Coronin (Coro1c) in Rattus norvegicus [G3V624]

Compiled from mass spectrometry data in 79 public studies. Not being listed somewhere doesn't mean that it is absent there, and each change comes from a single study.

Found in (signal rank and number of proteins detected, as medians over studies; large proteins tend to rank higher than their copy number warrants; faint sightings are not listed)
• oligodendrocyte precursor cells	#170 of 3400 (1 study)
• INS-1 cells	#280 of 5000 (1 study)
• colon	#200 of 1800 (1 study)
• astrocytes	#310 of 3700 (1 study)
• cortical neurons	#310 of 3300 (2 studies, 190 to 420)
• cerebellum molecular layer	#460 of 5100 (1 study)
• NR8383 cells	#500 of 6000 (1 study)
• bone marrow mesenchymal stromal cells	#550 of 7300 (1 study)
• lung	#620 of 7600 (2 studies, 540 to 700)
• medial prefrontal cortex	#500 of 4500 (1 study)
• cardiomyocyte-neuron co-culture	#370 of 2500 (1 study)
• cerebellar white matter	#600 of 4900 (1 study)
• hippocampus	#580 of 4400 (9 studies, middle half 460 to 750)
• primitive heart tube	#760 of 7100 (1 study)
• cardiac fibroblasts	#480 of 2800 (1 study)
• heart primordium	#840 of 7200 (1 study)
• neocortex	#590 of 3300 (1 study)
• medial amygdala	#750 of 4500 (1 study)
• brain	#660 of 3300 (5 studies, 500 to 1000)
• frontal cortex	#880 of 5800 (2 studies, 450 to 1300)
• visual cortex	#520 of 1900 (1 study)
• INS-1E cells	#980 of 6300 (2 studies, 810 to 1100)
• nucleus accumbens	#1100 of 5900 (2 studies, 740 to 1400)
• glomerulus	#1200 of 6200 (1 study)
• R28 cells	#970 of 4200 (1 study)
• thymus	#960 of 3800 (1 study)
• cardiomyocytes	#1100 of 4000 (3 studies, 590 to 1700)
• prostate	#1100 of 3900 (1 study)
• PC12 cells	#1100 of 3700 (2 studies, 990 to 1100)
• neurointermediate lobe of pituitary	#1500 of 7400 (2 studies, 1100 to 1900)
• biotube graft	#760 of 1600 (1 study)
• kidney	#1500 of 5100 (3 studies, 1300 to 1700)
• skeletal muscle	#1200 of 3400 (1 study)
• cerebral cortex	#1400 of 3900 (1 study)
• spinal dorsal horn	#940 of 1700 (1 study)
• liver	#1400 of 3500 (7 studies, 930 to 1800)
• left atrium	#1800 of 5600 (1 study)
• kidney tubules	#1800 of 5900 (1 study)
• ovary	#1200 of 2400 (1 study)
• right atrium	#1800 of 5700 (1 study)
• heart left ventricle	#1400 of 3300 (4 studies, 1100 to 2400)
• blood	#910 of 1400 (1 study)
• right ventricle	#1800 of 5300 (1 study)
• cultured neuronal cells	#2000 of 6300 (1 study)
• heart	#1800 of 4400 (5 studies, 260 to 2400)
• atrial cardiomyocytes	#2100 of 4400 (1 study)
• submandibular gland	#2200 of 4700 (1 study)
• left ventricle	#2300 of 5400 (1 study)
• spinal cord	#2700 of 6700 (2 studies, 830 to 4600)
• trigeminal ganglion	#2300 of 4800 (1 study)
• testis	#2300 of 4400 (2 studies, 2200 to 2500)

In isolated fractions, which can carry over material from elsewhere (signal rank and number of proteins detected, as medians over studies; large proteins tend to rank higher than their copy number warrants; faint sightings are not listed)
• INS-1E cells, nucleus	#240 of 9300 (1 study)
• frontal cortex, synaptosomes	#470 of 6700 (1 study)
• L6 myoblasts, membranes	#570 of 6200 (1 study)
• INS-1E cells, membranes	#820 of 9300 (1 study)
• hippocampus, synaptoneurosomes	#550 of 3800 (1 study)
• right ventricle, mitochondria	#550 of 2500 (1 study)
• cultured neuronal cells, culture medium	#640 of 2900 (1 study)
• brain, synaptic vesicles	#780 of 3200 (1 study)
• INS-1E cells, cytoplasm	#1200 of 6800 (1 study)

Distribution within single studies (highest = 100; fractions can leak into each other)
• lung 100, kidney 42, skeletal muscle 35, testis 15
• fractions of INS-1E cells: nucleus 100, membranes 16, cytoplasm 11, whole 11

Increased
• neonatal rat ventricular myocytes in culture; Tbx18 transduction vs GFP transduction: 1.4x (n=5)
• primary cells from DMBA-induced mammary tumours of female Wistar rats, expanded in culture; 3D spheroid culture vs 2D monolayer culture: 3.2x (n=5)

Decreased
• membrane-enriched fraction of rat L6 myoblast cell line differentiated into myotubes; 3 days of differentiation vs undifferentiated myoblasts: 1.7x (n=3)
• membrane-enriched fraction of rat L6 myoblast cell line differentiated into myotubes; 7-day myotubes vs undifferentiated myoblasts: 2.1x (n=3)

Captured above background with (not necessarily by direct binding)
• RFP-Trap pull-downs from neonatal rat ventricular myocytes; PDE3A1-mCherry pull-down vs mCherry alone: 2.9x (n=3)
• RFP-Trap pull-downs from neonatal rat ventricular myocytes; PDE3A2-mCherry pull-down vs mCherry alone: 3.2x (n=3)

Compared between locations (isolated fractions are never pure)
• Rattus norvegicus; brain vs liver: 2.2x higher (n=3)
• Rattus norvegicus; cardiac fibroblasts vs cardiomyocytes: 3.1x higher (n=3)
• Rattus norvegicus INS-1E cells; nucleus vs total lysate: 8.7x higher (n=3)
• Rattus norvegicus; tubules vs glomeruli, after ex vivo perifusion: 2.1x lower (n=3)
• heart tissue of rats; left atrium vs left ventricle: 1.7x higher (n=3)
• Rattus norvegicus; lung vs kidney: 2.2x higher (n=4)
• Rattus norvegicus; testis vs kidney: 2.8x lower (n=4)